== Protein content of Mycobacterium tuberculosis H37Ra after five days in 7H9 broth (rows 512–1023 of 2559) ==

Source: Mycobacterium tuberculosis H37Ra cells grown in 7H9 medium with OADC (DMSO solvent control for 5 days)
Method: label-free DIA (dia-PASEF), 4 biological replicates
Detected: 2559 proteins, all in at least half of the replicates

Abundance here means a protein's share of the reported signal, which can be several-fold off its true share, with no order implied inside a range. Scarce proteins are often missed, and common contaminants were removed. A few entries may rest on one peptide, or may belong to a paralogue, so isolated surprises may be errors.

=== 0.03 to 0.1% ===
gene	protein
aac	Aminoglycoside 2'-N-acetyltransferase
aldR	HTH-type transcriptional regulator AldR
alr	Alanine racemase
amiA2	Putative amidase AmiA2
argC	N-acetyl-gamma-glutamyl-phosphate reductase
argF	Ornithine carbamoyltransferase
argH	Argininosuccinate lyase
aroB	3-dehydroquinate synthase
aroC	Chorismate synthase
aspS	Aspartate--tRNA(Asp/Asn) ligase
bagA	ATPase BagA
bcpB	Putative peroxiredoxin Rv1608c
cds1	L-cysteine desulfhydrase Cds1
choD	Cholesterol oxidase
citA	Putative citrate synthase 2
cmr	HTH-type transcriptional regulator Cmr
cobB	NAD-dependent protein deacylase
cobQ	Cobyric acid synthase
cobT	Nicotinate-nucleotide--dimethylbenzimidazole phosphoribosyltransferase
cspA	Probable cold shock protein A
ctpC	Manganese-exporting P-type ATPase
cydD	Probable 'component linked with the assembly of cytochrome' transport transmembrane ATP-binding protein ABC transporter CydD
cyp142	Steroid C26-monooxygenase
cysG	uroporphyrinogen-III C-methyltransferase
dapB	4-hydroxy-tetrahydrodipicolinate reductase
dapD	2,3,4,5-tetrahydropyridine-2,6-dicarboxylate N-succinyltransferase
dhaA	Haloalkane dehalogenase 3
dnaX	DNA polymerase III subunit gamma/tau
drrA	Doxorubicin resistance ATP-binding protein DrrA
dus	Probable tRNA-dihydrouridine synthase
dxs	1-deoxy-D-xylulose-5-phosphate synthase
eccC5	ESX-5 secretion system protein EccC5
eccD3	ESX-3 secretion system protein EccD3
eccD5	ESX-5 secretion system protein EccD5
echA14	Probable enoyl-CoA hydratase EchA14
echA5	Probable enoyl-CoA hydratase EchA5 (Enoyl hydrase) (Unsaturated acyl-CoA hydratase) (Crotonase)
echA8	Probable enoyl-CoA hydratase EchA8
embB	Probable arabinosyltransferase B
ephC	Probable epoxide hydrolase EphC (Epoxide hydratase)
era	GTPase Era
espF	ESX-1 secretion-associated protein EspF
espL	ESX-1 secretion-associated protein EspL
ethA	FAD-containing monooxygenase EthA
fadA	Putative acyltransferase Rv0859
fadD14	Probable medium chain fatty-acid-CoA ligase FadD14 (Fatty-acid-CoA synthetase) (Fatty-acid-CoA synthase)
fadD19	Medium/long-chain-fatty-acid--CoA/3-oxocholest-4-en-26-oate--CoA ligase
fadD22	p-hydroxybenzoic acid--AMP ligase FadD22
fadE22	Probable acyl-CoA dehydrogenase FadE22
fadE25	Probable acyl-CoA dehydrogenase FadE25
fadE6	Probable acyl-CoA dehydrogenase FadE6
fadH	Probable NADPH dependent 2,4-dienoyl-CoA reductase FadH (2,4-dienoyl coenzyme A reductase) (4-enoyl-CoA reductase)
fbiA	Phosphoenolpyruvate transferase
fcoT	(2E)-enoyl-[ACP] glycyltransferase
ffh	Signal recognition particle protein
fgd1	F420-dependent glucose-6-phosphate dehydrogenase
ftsZ	Cell division protein FtsZ
gadB	Glutamate decarboxylase
gap	Glyceraldehyde-3-phosphate dehydrogenase
glgC	Glucose-1-phosphate adenylyltransferase
glmS	Glutamine--fructose-6-phosphate aminotransferase [isomerizing]
glmU	Bifunctional protein GlmU
glnA4	Probable glutamine synthetase GlnA4 (Glutamine synthase) (GS-II)
glpQ2	Probable glycerophosphodiester phosphodiesterase 2
glpX	Fructose-1,6-bisphosphatase class 2
gltX	Glutamate--tRNA ligase
glyQS	Glycine--tRNA ligase
gpm2	Acid phosphatase
gpsA1	Glycerol-3-phosphate dehydrogenase [NAD(P)+] 1
greA	Transcription elongation factor GreA
guaA	GMP synthase [glutamine-hydrolyzing]
guaB	Inosine-5'-monophosphate dehydrogenase
gyrA	DNA gyrase subunit A
hemB	Delta-aminolevulinic acid dehydratase
hemW	Heme chaperone HemW
hflX	GTPase HflX
htrA1	Probable serine protease HtrA1
infC	Translation initiation factor IF-3
kdpD	Sensor protein KdpD
khpA	RNA-binding protein KhpA
lipD	Probable lipase LipD
lppX	Putative phthiocerol dimycocerosate transporter LppX
lpqB	Lipoprotein LpqB
lpqH	Lipoprotein LpqH
lysS1	Lysine--tRNA ligase 1
lysX	Lysylphosphatidylglycerol biosynthesis bifunctional protein LysX
map-1	Methionine aminopeptidase 1
mbtB	Phenyloxazoline synthase MbtB
mbtC	Polyketide synthetase MbtC (Polyketide synthase)
mbtD	Polyketide synthetase MbtD (Polyketide synthase)
mce1A	Mce-family protein Mce1A
mec	CysO-cysteine peptidase
menB	1,4-dihydroxy-2-naphthoyl-CoA synthase
menF	Putative isochorismate synthase MenF
metC	Probable O-acetylhomoserine sulfhydrylase MetC (Homocysteine synthase) (O-acetylhomoserine (Thiol)-lyase) (OAH sulfhydrylase) (O-acetyl-L-homoserine sulfhydrylase)
metG	Methionine--tRNA ligase
mftD	Pre-mycofactocin synthase
mftF	Pre-mycofactocin glycosyltransferase
mkl	Probable ribonucleotide transport ATP-binding protein mkl
mmpL7	Phthiocerol dimycocerosate exporter MmpL7
mobA	Probable molybdenum cofactor guanylyltransferase
mprA	Response regulator MprA
mpt51	MPT51/MPB51 antigen
mpt64	Immunogenic protein MPT64
mraZ	Transcriptional regulator MraZ
mscL	Large-conductance mechanosensitive channel
mscR	S-nitrosomycothiol reductase MscR
mtr	Mycothione reductase
mtrA	DNA-binding response regulator MtrA
murC	UDP-N-acetylmuramate--L-alanine ligase
murG	UDP-N-acetylglucosamine--N-acetylmuramyl-(pentapeptide) pyrophosphoryl-undecaprenol N-acetylglucosamine transferase
mycP3	Mycosin-3
nadA	Quinolinate synthase
ndhA	Type II NADH:quinone oxidoreductase NdhA
nnr	Bifunctional NAD(P)H-hydrate repair enzyme Nnr
nrdF2	Ribonucleoside-diphosphate reductase subunit beta nrdF2
nrdR	Transcriptional repressor NrdR
nusB	Transcription antitermination protein NusB
nusG	Transcription termination/antitermination protein NusG
omt	Probable O-methyltransferase Omt
oppA	Oligopeptide-binding protein OppA
otsA	Trehalose-6-phosphate synthase
pat	Aromatic amino acid aminotransferase
pdtaS	Sensor histidine kinase PdtaS
pfkA	ATP-dependent 6-phosphofructokinase
pgk	Phosphoglycerate kinase
pheA	Prephenate dehydratase
pheS	Phenylalanine--tRNA ligase alpha subunit
phoU2	Phosphate-specific transport system accessory protein PhoU homolog 2
pknA	Serine/threonine-protein kinase PknA
pknE	Serine/threonine-protein kinase PknE
pknG	Serine/threonine-protein kinase PknG
pks16	Putative ligase Rv1013
plsC	PlsC domain-containing protein
pntB	NAD(P) transhydrogenase subunit beta
PPE20	Uncharacterized PPE family protein PPE20
PPE38	Uncharacterized PPE family protein PPE38
ppsD	Phenolphthiocerol/phthiocerol polyketide synthase subunit D
prcA	Proteasome subunit alpha
proA	Gamma-glutamyl phosphate reductase
proC	Pyrroline-5-carboxylate reductase
proS	Proline--tRNA ligase
prrA	Transcriptional regulatory protein PrrA
pstB2	Phosphate import ATP-binding protein PstB 2
pstP	Serine/threonine protein phosphatase PstP
ptrBa	Probable protease II PtrBa [first part] (Oligopeptidase B)
purC	Phosphoribosylaminoimidazole-succinocarboxamide synthase
purD	Phosphoribosylamine--glycine ligase
purT	Phosphoribosylglycinamide formyltransferase 2
pyrB	Aspartate carbamoyltransferase catalytic subunit
rbfA	Ribosome-binding factor A
rnpA	Ribonuclease P protein component
rph	Ribonuclease PH
rplK	Large ribosomal subunit protein uL11
rplN	Large ribosomal subunit protein uL14
rpmE	Large ribosomal subunit protein bL31
rpoZ	DNA-directed RNA polymerase subunit omega
rpsK	Small ribosomal subunit protein uS11
rpsZ	Small ribosomal subunit protein uS14B
rshA	Anti-sigma factor RshA
Rv0044c	Possible oxidoreductase
Rv0068	Probable oxidoreductase
Rv0097	(3R)-3-[(carboxymethyl)amino]fatty acid oxygenase/decarboxylase
Rv0120c	Elongation factor G-like protein
Rv0146	Putative S-adenosyl-L-methionine-dependent methyltransferase Rv0146
Rv0148	Putative short-chain type dehydrogenase/reductase Rv0148
Rv0175	Probable conserved Mce associated membrane protein
Rv0176	Probable conserved Mce associated transmembrane protein
Rv0183	Monoacylglycerol lipase
Rv0200	Possible conserved transmembrane protein
Rv0201c	Conserved protein
Rv0221	Putative diacyglycerol O-acyltransferase Rv0221
Rv0223c	Probable aldehyde dehydrogenase
Rv0227c	Probable conserved membrane protein
Rv0247c	Probable succinate dehydrogenase [iron-sulfur subunit] (Succinic dehydrogenase)
Rv0250c	Uncharacterized protein Rv0250c
Rv0281	Putative S-adenosyl-L-methionine-dependent methyltransferase Rv0281
Rv0331	Possible dehydrogenase/reductase
Rv0360c	Conserved protein
Rv0428c	Probable histone acetyltransferase Rv0428c
Rv0457c	Probable peptidase
Rv0458	Probable aldehyde dehydrogenase
Rv0474	Uncharacterized HTH-type transcriptional regulator Rv0474
Rv0513	Possible conserved transmembrane protein
Rv0525	Uncharacterized protein Rv0525
Rv0566c	Nucleotide-binding protein Rv0566c
Rv0576	Probable transcriptional regulatory protein (Possibly ArsR-family)
Rv0613c	SEC-C motif-containing protein
Rv0635	UPF0336 protein Rv0635
Rv0654	Carotenoid cleavage oxygenase
Rv0669c	Neutral ceramidase
Rv0726c	Putative S-adenosyl-L-methionine-dependent methyltransferase Rv0726c
Rv0738	Uncharacterized protein Rv0738
Rv0801	Conserved protein
Rv0911	Conserved protein
Rv0959	Uncharacterized protein Rv0959
Rv1191	Conserved protein
Rv1192	Alpha/beta hydrolase
Rv1194c	Conserved protein
Rv1218c	Multidrug efflux system ATP-binding protein Rv1218c
Rv1245c	Probable short-chain type dehydrogenase/reductase
Rv1301	Putative threonylcarbamoyl-AMP synthase
Rv1421	Nucleotide-binding protein Rv1421
Rv1425	Putative diacyglycerol O-acyltransferase Rv1425
Rv1458c	Probable unidentified antibiotic-transport ATP-binding protein ABC transporter
Rv1480	Uncharacterized protein Rv1480
Rv1534	Probable transcriptional regulator
Rv1556	Uncharacterized HTH-type transcriptional regulator Rv1556
Rv1708	Uncharacterized protein Rv1708
Rv1751	Probable oxidoreductase
Rv1778c	DUF3426 domain-containing protein
Rv1847	Putative esterase Rv1847
Rv1856c	Putative oxidoreductase Rv1856c
Rv1869c	Probable reductase
Rv1888A	S-adenosyl-L-methionine-dependent methyltransferase
Rv1891	Conserved protein
Rv2067c	Uncharacterized protein Rv2067c
Rv2091c	Uncharacterized protein Rv2091c
Rv2172c	Conserved protein
Rv2204c	Protein Rv2204c
Rv2230c	GTP cyclohydrolase 1 type 2 homolog
Rv2237	Uncharacterized protein Rv2237
Rv2402	Trehalase
Rv2405	Conserved protein
Rv2411c	Uncharacterized protein Rv2411c
Rv2449c	Putative trans-acting enoyl reductase Rv2449c
Rv2468c	Uncharacterized protein Rv2468c
Rv2473	Possible alanine and proline rich membrane protein
Rv2499c	Possible oxidase regulatory-related protein
Rv2509	Probable short-chain type dehydrogenase/reductase
Rv2559c	Uncharacterized AAA domain-containing protein Rv2559c
Rv2629	Uncharacterized protein Rv2629
Rv2721c	Possible conserved transmembrane alanine and glycine rich protein
Rv2778c	Conserved protein
Rv2887	HTH-type transcriptional repressor Rv2887
Rv2895c	Uncharacterized protein Rv2895c
Rv2923c	Uncharacterized protein Rv2923c
Rv2927c	Uncharacterized protein Rv2927c
Rv2956	Conserved protein
Rv3013	Conserved protein
Rv3015c	Meth_synt_2 domain-containing protein
Rv3038c	Conserved protein
Rv3049c	Probable monooxygenase
Rv3081	Nucleotidyltransferase family protein
Rv3090	Protease Rv3090
Rv3210c	Conserved protein
Rv3292	2-oxoadipate dioxygenase/decarboxylase
Rv3295	Probable transcriptional regulatory protein (Probably TetR-family)
Rv3342	Uncharacterized methyltransferase Rv3342
Rv3368c	Possible oxidoreductase
Rv3519	Acetoacetate decarboxylase
Rv3575c	HTH-type transcriptional regulator Rv3575c
Rv3659c	Putative conjugal transfer protein Rv3659c
Rv3662c	Fido domain-containing protein
Rv3683	Conserved protein
Rv3719	Conserved protein
Rv3778c	Uncharacterized protein Rv3778c
Rv3786c	Uncharacterized protein Rv3786c
Rv3788	Uncharacterized protein Rv3788
Rv3888c	Probable conserved membrane protein
sigH	ECF RNA polymerase sigma factor SigH
smc	Chromosome partition protein Smc
tesB2	Probable acyl-CoA thioesterase II TesB2 (TEII)
tgs3	Probable diacyglycerol O-acyltransferase tgs3
tkt	Transketolase
tpx	Thiol peroxidase
trpB	Tryptophan synthase beta chain
trxB	Thioredoxin reductase
ureA	Urease subunit gamma
uvrA	UvrABC system protein A
valS	Valine--tRNA ligase
vapC33	Ribonuclease VapC33
vapC46	Ribonuclease VapC46
whiA	Probable cell division protein WhiA
yidC	Membrane protein insertase YidC
yrbE1A	Conserved integral membrane protein YrbE1A
zwf2	Glucose-6-phosphate 1-dehydrogenase 2

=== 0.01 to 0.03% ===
symbol	protein_name
accD5	Biotin-dependent acetyl-/propionyl-coenzyme A carboxylase beta5 subunit
accE5	Biotin-dependent acetyl-/propionyl-coenzyme A carboxylase epsilon subunit
acrA1	Possible multi-functional enzyme with acyl-CoA-reductase activity AcrA1
adi	Probable amino acid decarboxylase
agpS	Possible alkyldihydroxyacetonephosphate synthase AgpS (Alkyl-DHAP synthase) (Alkylglycerone-phosphate synthase)
amiA1	Possible N-acyl-L-amino acid amidohydrolase AmiA1 (N-acyl-L-amino acid aminohydrolase)
ansA	L-asparaginase
atsG	Probable sulfatase
bpoC	Putative non-heme bromoperoxidase BpoC
carA	Carbamoyl phosphate synthase small chain
coaBC	Coenzyme A biosynthesis bifunctional protein CoaBC
coaE	Dephospho-CoA kinase
cobN	Cobalamin biosynthesis protein CobN
cobQ2	Lipid II isoglutaminyl synthase (glutamine-hydrolyzing) subunit GatD
csd	Probable cysteine desulfurase
cyp135B1	Putative cytochrome P450 135B1
cysM	O-phosphoserine sulfhydrylase
ddn	Deazaflavin-dependent nitroreductase
devS	Oxygen sensor histidine kinase response regulator DevS/DosS
disA	DNA integrity scanning protein DisA
dnaG	DNA primase
eccB1	ESX-1 secretion system ATPase EccB1
eccE1	ESX-1 secretion system protein EccE1
echA11	Probable enoyl-CoA hydratase EchA11 (Enoyl hydrase) (Unsaturated acyl-CoA hydratase) (Crotonase)
echA19	Enoyl-CoA hydratase EchA19
egtE	Probable hercynylcysteine sulfoxide lyase
enc	Type 1 encapsulin shell protein
ephG	Epoxide hydrolase EphG
epiA	GDP-L-fucose synthase
espB	ESX-1 secretion-associated protein EspB
espG1	ESX-1 secretion-associated protein EspG1
espK	ESX-1 secretion-associated protein EspK
fadD30	Probable long-chain-fatty-acid--AMP ligase FadD30
fadD36	Probable fatty-acid-CoA ligase FadD36 (Fatty-acid-CoA synthetase) (Fatty-acid-CoA synthase)
fadD5	Probable fatty-acid-CoA ligase FadD5 (Fatty-acid-CoA synthetase) (Fatty-acid-CoA synthase)
fadE1	Probable acyl-CoA dehydrogenase FadE1
fadE35	Probable acyl-CoA dehydrogenase FadE35
fadE5	Broad-specificity linear acyl-CoA dehydrogenase FadE5
fbpB	Diacylglycerol acyltransferase/mycolyltransferase Ag85B
folA	Dihydrofolate reductase
folP2	Inactive dihydropteroate synthase 2
ftsE	Cell division ATP-binding protein FtsE
ftsH	ATP-dependent zinc metalloprotease FtsH
garA	Glycogen accumulation regulator GarA
glnB	Nitrogen regulatory protein P-II
gltD	Glutamate synthase [NADPH] small chain
gpgP	Glucosyl-3-phosphoglycerate phosphatase
helY	Probable helicase HelY
hisC	Histidinol-phosphate aminotransferase
hisI	Phosphoribosyl-AMP cyclohydrolase
hisS	Histidine--tRNA ligase
hsaF	4-hydroxy-2-oxohexanoate aldolase
htpX	Protease HtpX homolog
icd-1	Isocitrate dehydrogenase [NADP] 1
icl	Isocitrate lyase
ilvA	L-threonine dehydratase biosynthetic IlvA
leuA	2-isopropylmalate synthase
leuD	3-isopropylmalate dehydratase small subunit
ligA	DNA ligase A
lipJ	Bifunctional lipase/adenylate cyclase LipJ
lipM	Probable carboxylic ester hydrolase LipM
lpdB	Probable oxidoreductase
lpqD	Probable conserved lipoprotein LpqD
lpqM	Possible lipoprotein peptidase LpqM
lprN	Lipoprotein LprN
lrpA	HTH-type transcriptional regulator LrpA
lucA	Lipid uptake coordinator A
manA	mannose-6-phosphate isomerase
mce1C	Mce-family protein Mce1C
menC	o-succinylbenzoate synthase
miaB	tRNA-2-methylthio-N(6)-dimethylallyladenosine synthase
mku	Non-homologous end joining protein Ku
mmaA1	Mycolic acid methyltransferase MmaA1
mmsB	Probable 3-hydroxyisobutyrate dehydrogenase
mntH	Divalent metal cation transporter MntH
moaB2	MoCF_biosynth domain-containing protein
moeW	Possible molybdopterin biosynthesis protein MoeW
mrp	Iron-sulfur cluster carrier protein
mutA	Probable methylmalonyl-CoA mutase small subunit
mviN	Probable peptidoglycan biosynthesis protein MviN
narG	Nitrate reductase alpha subunit
narH	Probable respiratory nitrate reductase (Beta chain) NarH
narX	Nitrate reductase-like protein NarX
nrdZ	Vitamin B12-dependent ribonucleoside-diphosphate reductase
nuoG	NADH-quinone oxidoreductase subunit G
nuoI	NADH-quinone oxidoreductase subunit I
oplA	Probable 5-oxoprolinase OplA (5-oxo-L-prolinase) (Pyroglutamase) (5-OPASE)
pafB	Protein PafB
panC	Pantothenate synthetase
patA	Phosphatidylinositol mannoside acyltransferase
pca	Pyruvate carboxylase
pcaA	Cyclopropane mycolic acid synthase 3
pcnA	Probable poly(A) polymerase PcnA (Polynucleotide adenylyltransferase) (NTP polymerase) (RNA adenylating enzyme) (Poly(A) polymerase)
pfkB	ATP-dependent 6-phosphofructokinase isozyme 2
pknB	Serine/threonine-protein kinase PknB
pks5	Mycocerosic acid synthase-like polyketide synthase
plcB	Phospholipase C B
ppk2	GDP-polyphosphate phosphotransferase
ppm1	Bifunctional apolipoprotein N-acyltransferase/polyprenol monophosphomannose synthase
ppsB	Phenolphthiocerol/phthiocerol polyketide synthase subunit B
prpC	2-methylcitrate synthase
pstB1	Phosphate import ATP-binding protein PstB 1
pstS1	Phosphate-binding protein PstS 1
ptpB	Triple specificity protein phosphatase PtpB
pyrC	Dihydroorotase
pyrH	Uridylate kinase
recR	Recombination protein RecR
rimP	Ribosome maturation factor RimP
rmlC	dTDP-4-dehydrorhamnose 3,5-epimerase
rnc	Ribonuclease 3
rpiB	Ribose-5-phosphate isomerase B
rplP	Large ribosomal subunit protein uL16
rplU	Large ribosomal subunit protein bL21
rpmC	Large ribosomal subunit protein uL29
Rv0007	Uncharacterized protein Rv0007
Rv0048c	Uncharacterized protein Rv0048c
Rv0147	Aldehyde dehydrogenase
Rv0149	Possible quinone oxidoreductase (NADPH:quinone oxidoreductase) (Zeta-crystallin)
Rv0308	Probable conserved integral membrane protein
Rv0338c	Probable iron-sulfur-binding reductase
Rv0356c	Conserved protein
Rv0361	Probable conserved membrane protein
Rv0386	Probable transcriptional regulatory protein (Probably LuxR/UhpA-family)
Rv0433	Putative glutamate--cysteine ligase 2
Rv0435c	Conserved ATPase
Rv0473	Possible conserved transmembrane protein
Rv0479c	Uncharacterized protein Rv0479c
Rv0501	Uncharacterized protein Rv0501
Rv0504c	UPF0336 protein Rv0504c
Rv0523c	Conserved protein
Rv0546c	Conserved protein
Rv0572A	Uncharacterized protein Rv0572A
Rv0647c	Uncharacterized protein Rv0647c
Rv0681	Uncharacterized HTH-type transcriptional regulator Rv0681
Rv0791c	Conserved protein
Rv0818	Transcriptional regulatory protein
Rv0830	Putative S-adenosyl-L-methionine-dependent methyltransferase Rv0830
Rv0914c	Possible lipid carrier protein or keto acyl-CoA thiolase
Rv0923c	Replication protein
Rv1006	F5/8 type C domain-containing protein
Rv1056	Conserved protein
Rv1060	SRPBCC family protein
Rv1084	Conserved protein
Rv1111c	DUF6542 domain-containing protein
Rv1155A	Uncharacterized protein Rv1155A
Rv1178	Probable aminotransferase Rv1178
Rv1234	Probable transmembrane protein
Rv1257c	Probable oxidoreductase
Rv1260	Uncharacterized protein Rv1260
Rv1279	Uncharacterized GMC-type oxidoreductase Rv1279
Rv1339	Uncharacterized protein Rv1339
Rv1404	Probable transcriptional regulatory protein
Rv1429	Conserved protein
Rv1439c	SnoaL-like domain-containing protein
Rv1461	Iron-sulfur cluster assembly SufBD family protein Rv1461
Rv1498c	Uncharacterised methyltransferase Rv1498c
Rv1531	Conserved protein
Rv1533	Putative monooxygenase Rv1533
Rv1586c	Probable PhiRv1 integrase
Rv1593c	Conserved protein
Rv1692	D-glycerol 3-phosphate phosphatase
Rv1722	Possible carboxylase
Rv1732c	Conserved protein
Rv1742	Beta-galactosidase
Rv1780	Conserved protein
Rv1829	Uncharacterized protein Rv1829
Rv1875	Conserved protein
Rv1879	Amidohydro-rel domain-containing protein
Rv1882c	Probable short-chain type dehydrogenase/reductase
Rv1885c	Secreted chorismate mutase
Rv1894c	NMO domain-containing protein
Rv1920	Probable membrane protein
Rv1929c	TIGR03085 family protein
Rv2004c	Uncharacterized protein Rv2004c
Rv2028c	Universal stress protein Rv2028c
Rv2073c	Uncharacterized oxidoreductase Rv2073c
Rv2197c	Uncharacterized protein Rv2197c
Rv2219A	Probable conserved membrane protein
Rv2229c	Uncharacterized protein Rv2229c
Rv2300c	Probable metallo-hydrolase Rv2300c
Rv2305	Uncharacterized protein Rv2305
Rv2406c	Conserved protein
Rv2475c	Conserved protein
Rv2516c	DNA-binding protein
Rv2557	Uncharacterized protein Rv2557
Rv2558	Uncharacterized protein Rv2558
Rv2585c	Uncharacterized lipoprotein Rv2585c
Rv2714	Conserved alanine and leucine rich protein
Rv2775	Probable N-acetyltransferase Rv2775
Rv2809	DNA-directed DNA polymerase
Rv2951c	Phthiodiolone/phenolphthiodiolone dimycocerosates ketoreductase
Rv2954c	Methyltransf_25 domain-containing protein
Rv2993c	Protein Rv2993c
Rv3040c	Conserved protein
Rv3050c	Probable transcriptional regulatory protein (Probably AsnC-family)
Rv3058c	Possible transcriptional regulatory protein (Probably TetR-family)
Rv3094c	Hydroxylase
Rv3120	Methyltransf_25 domain-containing protein
Rv3193c	UPF0182 protein Rv3193c
Rv3200c	Possible transmembrane cation transporter
Rv3226c	Abasic site processing protein
Rv3243c	DUF2993 domain-containing protein
Rv3254	Protein Rv3254
Rv3273	carbonic anhydrase
Rv3365c	Conserved protein
Rv3404c	dTDP-4-amino-4,6-dideoxyglucose formyltransferase
Rv3438	Conserved protein
Rv3488	Transcriptional regulator Rv3488
Rv3489	Transcriptional regulator
Rv3618	Possible monooxygenase
Rv3718c	Conserved protein
Rv3720	Probable fatty acid methyltransferase Rv3720
Rv3814c	Possible acyltransferase
Rv3818	Putative Rieske 2Fe-2S iron-sulfur protein Rv3818
Rv3819	Transposase
Rv3837c	Probable phosphoglycerate mutase (Phosphoglyceromutase) (Phosphoglycerate phosphomutase)
Rv3920c	Conserved protein similar to jag protein
scoB	Probable succinyl-CoA:3-ketoacid coenzyme A transferase subunit B
serB1	Phosphoserine phosphatase SerB1
sigK	ECF RNA polymerase sigma factor SigK
ssb	Single-stranded DNA-binding protein
tgs4	Probable diacyglycerol O-acyltransferase Tgs4
thiC	Phosphomethylpyrimidine synthase
thiL	Thiamine-monophosphate kinase
thyX	Flavin-dependent thymidylate synthase
trpA	Tryptophan synthase alpha chain
trpD	Anthranilate phosphoribosyltransferase
trpS	Tryptophan--tRNA ligase
tyrA	Prephenate dehydrogenase
uppS	Decaprenyl diphosphate synthase
vapB40	Antitoxin VapB40
vapB45	Putative antitoxin VapB45
vapC10	Ribonuclease VapC10
vapC43	Ribonuclease VapC43
wbbL	N-acetylglucosaminyl-diphospho-decaprenol L-rhamnosyltransferase
yrbE1B	Conserved integral membrane protein YrbE1B